== Staphylococcus aureus 7-cyano-7-deazaguanine synthase (queC) ==

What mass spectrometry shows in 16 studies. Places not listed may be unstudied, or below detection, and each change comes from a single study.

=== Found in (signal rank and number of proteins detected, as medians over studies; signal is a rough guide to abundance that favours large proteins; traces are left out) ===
• cultured cells [rank 830 of 1400 (11 studies, middle half 640 to 950)]

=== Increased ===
• ciprofloxacin-resistant vs ciprofloxacin-sensitive strain, both in TSB medium [ciprofloxacin-resistant Staphylococcus aureus (strain NCTC 8325 background) vs ciprofloxacin-sensitive Staphylococcus aureus (strain NCTC 8325 background)]: 2.3x (n=3)
• monensin-resistant mutant 2 vs susceptible parent strain [Staphylococcus aureus USA300 JE2 strains grown in Mueller-Hinton broth]: 1.7x (n=2)
• monensin-resistant mutant 4 vs susceptible parent strain [Staphylococcus aureus USA300 JE2 strains grown in Mueller-Hinton broth]: 2.7x (n=2)
• 500 µM 2,2-dipyridyl (6 h) vs untreated [Staphylococcus aureus USA300 LAC wild-type cells grown in TSB]: 1.8x (n=3)
• 6 µM L15 (5 h) vs DMSO [Staphylococcus aureus USA300 Lac (JE2) cells]: 2.3x (n=4)
• growth on bovine serum vs growth on BHI [Staphylococcus aureus JE2 (MRSA) cultures grown on agar]: 1.7x (n=5)

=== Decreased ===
• A549 cell infection environment vs TSB medium [ciprofloxacin-resistant Staphylococcus aureus (strain NCTC 8325 background)]: 2.2x (n=3)
• 3.13 µM I16 vs DMSO, exponential phase [Staphylococcus aureus NCTC 8325 cultures in exponential growth phase]: 1.5x (n=3)
• 3.13 µM I16 vs DMSO, stationary phase [Staphylococcus aureus NCTC 8325 cultures in stationary growth phase]: 2x (n=3)
• 6 h vs 3 h of growth [cells of Staphylococcus aureus USA300 LAC grown in TSB]: 1.7x (n=4)
• 16 h vs 3 h of growth [cells of Staphylococcus aureus USA300 LAC grown in TSB]: 2.1x (n=4)
• cefazolin (16 µg/mL) vs untreated [Staphylococcus aureus USA300 JE2 cultures in BHI broth]: 2.4x (n=3)